TG 20:3_32:0

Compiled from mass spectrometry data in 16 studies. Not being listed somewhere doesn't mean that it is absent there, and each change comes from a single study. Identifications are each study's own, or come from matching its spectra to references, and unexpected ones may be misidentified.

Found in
blood plasma (Homo sapiens) — 4 studies
liver (Mus musculus) — 2 studies
blood serum (Homo sapiens) — 1 study
umbilical cord blood plasma (Homo sapiens) — 1 study
MCF-7 cells (Homo sapiens) — 1 study
T-47D cells (Homo sapiens) — 1 study
feces (Homo sapiens) — 1 study
A549 cells (Homo sapiens) — 1 study
T3M4 cells (Homo sapiens) — 1 study
bone marrow-derived macrophages (Mus musculus) — 1 study
liver tumor (Mus musculus) — 1 study
blood plasma (Mus musculus) — 1 study
white adipose tissue (Myotis lucifugus) — 1 study

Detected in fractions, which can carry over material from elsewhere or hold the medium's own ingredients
SH-SY5Y cells, endolysosomes (Homo sapiens) — 1 study

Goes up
long-chain triglyceride ketogenic diet vs control diet [plasma of mice bearing WM3000 human melanoma xenografts]: 1.9x (n=12)
LCT-MCT ketogenic diet vs control diet [plasma of mice bearing WM3000 human melanoma xenografts]: 2.1x (n=12)
long-chain triglyceride ketogenic diet vs control diet [plasma of mice bearing WM47 human melanoma xenografts]: 1.8x (n=7)
acetylated LDL preload vs untreated [bone marrow-derived macrophages from male C57BL/6J mice]: 12x (n=4)
TLR3 ligand (48 h) vs untreated [bone marrow-derived macrophages from male C57BL/6J mice]: 24x (n=4)
TLR4 ligand (48 h) vs untreated [bone marrow-derived macrophages from male C57BL/6J mice]: 28x (n=4)
TLR9 ligand (48 h) vs untreated [bone marrow-derived macrophages from male C57BL/6J mice]: 1.7x (n=4); this study has 4 more such comparisons
TLR2 ligand (24 h) vs untreated [bone marrow-derived macrophages differentiated in culture from C57BL/6J mice]: 1.7x (n=4)
TLR3 ligand (24 h) vs untreated [bone marrow-derived macrophages differentiated in culture from C57BL/6J mice]: 3.9x (n=4)
TLR4 ligand (24 h) vs untreated [bone marrow-derived macrophages differentiated in culture from C57BL/6J mice]: 2.4x (n=4)
TLR7 ligand (24 h) vs untreated [bone marrow-derived macrophages differentiated in culture from C57BL/6J mice]: 1.6x (n=4); this study has 5 more such comparisons
TLR3 ligand (48 h) vs untreated, wild type [bone marrow-derived macrophages from C57BL/6J mice]: 12x (n=3)
TLR4 ligand (48 h) vs untreated, wild type [bone marrow-derived macrophages from C57BL/6J mice]: 11x (n=4)
TLR2 ligand (48 h) vs untreated [bone marrow-derived macrophages from C57BL/6J mice]: 1.9x (n=4)
TLR3 ligand (48 h) vs untreated [bone marrow-derived macrophages from C57BL/6J mice]: 29x (n=4)
TLR4 ligand (48 h) vs untreated [bone marrow-derived macrophages from C57BL/6J mice]: 17x (n=4)
TLR7 ligand (48 h) vs untreated [bone marrow-derived macrophages from C57BL/6J mice]: 7.4x (n=4); this study has 2 more such comparisons
interferon-beta vs untreated [bone marrow-derived macrophages from C57BL/6J mice, wild-type]: 1.6x (n=4)
interferon-gamma vs untreated [bone marrow-derived macrophages from C57BL/6J mice, wild-type]: 1.7x (n=4)
TLR3 ligand vs untreated [bone marrow-derived macrophages from C57BL/6J mice, wild-type]: 10x (n=4)
TLR4 ligand vs untreated [bone marrow-derived macrophages from C57BL/6J mice, wild-type]: 5x (n=4); this study has 4 more such comparisons
high fat diet vs control diet, both PBS injected [liver of adult male C57BL/6N mice]: 8.9x (n=4)
chronic 10% CCl4 vs olive oil control [liver of adult male mice]: 1.8x (n=6)
giredestrant (1 nM, 7 days) vs DMSO [human MCF-7 breast cancer cells]: 3.6x (n=4)
palbociclib (200 nM, 7 days) vs DMSO [human MCF-7 breast cancer cells]: 2.4x (n=4)
giredestrant plus palbociclib (7 days) vs DMSO [human MCF-7 breast cancer cells]: 13x (n=4)
giredestrant (1 nM, 7 days) vs DMSO [human T-47D breast cancer cells]: 1.8x (n=4)
giredestrant plus palbociclib (7 days) vs DMSO [human T-47D breast cancer cells]: 3.1x (n=4)